== Myosin light polypeptide 6 (Myl6), Cricetulus griseus ==

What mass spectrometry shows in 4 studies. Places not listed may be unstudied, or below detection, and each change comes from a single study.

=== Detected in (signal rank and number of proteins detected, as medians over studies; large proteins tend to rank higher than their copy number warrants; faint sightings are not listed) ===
• CHO-K1 cells [#220 of 4400 (3 studies, 140 to 940)]
• CHO-K1GS cells [#600 of 4700 (1 study)]

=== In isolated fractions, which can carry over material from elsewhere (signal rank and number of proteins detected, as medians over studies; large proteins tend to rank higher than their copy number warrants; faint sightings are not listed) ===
• CHO cells, culture medium [#180 of 1400 (1 study)]